Rattus norvegicus Chromosome alignment maintaining phosphoprotein 1 (Champ1)

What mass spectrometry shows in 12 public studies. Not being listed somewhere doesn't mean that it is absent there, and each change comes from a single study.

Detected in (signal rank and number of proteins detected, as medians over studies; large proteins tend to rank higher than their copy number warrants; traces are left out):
  bone marrow mesenchymal stromal cells | no. 1900 of 7300 (1 study)
  heart primordium | no. 2000 of 7200 (1 study)
  primitive heart tube | no. 2200 of 7100 (1 study)
  R28 cells | no. 1900 of 4200 (1 study)
  atrial cardiomyocytes | no. 2000 of 4400 (1 study)
  INS-1 cells | no. 2200 of 5000 (1 study)
  INS-1E cells | no. 3500 of 10000 (1 study)
  cortical neurons | no. 2500 of 4700 (1 study)
  frontal cortex | no. 3700 of 6700 (1 study)
  neurointermediate lobe of pituitary | no. 3900 of 7400 (2 studies, 3600 to 4300)
  heart | no. 3800 of 6700 (1 study)

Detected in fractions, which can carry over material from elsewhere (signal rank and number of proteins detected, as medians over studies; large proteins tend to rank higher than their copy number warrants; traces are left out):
  INS-1E cells, nucleus | no. 760 of 9300 (1 study)

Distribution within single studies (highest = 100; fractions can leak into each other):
  fractions of INS-1E cells: nucleus 100, membranes 10, whole 9, cytoplasm 1

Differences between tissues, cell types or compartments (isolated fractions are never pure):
  cytoplasm vs total lysate [Rattus norvegicus INS-1E cells]: 11x lower (n=3)
  nucleus vs total lysate [Rattus norvegicus INS-1E cells]: 11x higher (n=3)

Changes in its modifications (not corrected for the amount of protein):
  S451 phosphorylation (B5DEG7): aripiprazole vs untreated [differentiated rat L6 myotubes]: quantified only in aripiprazole (n=4)
  S497 phosphorylation (B5DEG7): hyperosmotic stress vs untreated [differentiated rat L6 myotubes]: 3x higher (n=3)
  S640 phosphorylation (B5DEG7): hyperosmotic stress vs untreated [differentiated rat L6 myotubes]: 1.5x lower (n=3)
  S642 phosphorylation (B5DEG7): hyperosmotic stress vs untreated [differentiated rat L6 myotubes]: 1.6x lower (n=3)